== CL 14:0_18:1_16:0_18:1 ==

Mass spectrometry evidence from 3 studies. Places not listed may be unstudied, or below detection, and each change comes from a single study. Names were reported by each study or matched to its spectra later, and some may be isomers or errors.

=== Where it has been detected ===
* A549 cells (Homo sapiens) — 2 studies
* LS174T cells (Homo sapiens) — 1 study
* A549 cells (Homo sapiens with Rickettsia parkeri) — 1 study
* MIA PaCa-2 cells (Homo sapiens) — 1 study